lcp1 (Plastin-2) in Danio rerio

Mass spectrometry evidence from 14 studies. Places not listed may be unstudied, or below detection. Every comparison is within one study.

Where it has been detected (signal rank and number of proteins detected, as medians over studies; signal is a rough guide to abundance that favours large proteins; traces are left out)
• gastrointestinal tract [no. 120 of 1700 (1 study)]
• sperm [no. 410 of 4700 (1 study)]
• brain [no. 190 of 800 (1 study)]
• larval trunk [no. 680 of 5700 (1 study)]
• endothelial cells [no. 480 of 2000 (1 study)]
• embryo [no. 780 of 4600 (2 studies, 630 to 930)]
• eye [no. 660 of 2700 (1 study)]
• liver [no. 970 of 5200 (1 study)]
• gut [no. 300 of 480 (1 study)]
• atrium [no. 1100 of 5300 (1 study)]
• heart [no. 540 of 1200 (1 study)]
• heart atrium [no. 560 of 830 (1 study)]
• ventricle [no. 1400 of 5000 (1 study)]
• retina [no. 830 of 1300 (1 study)]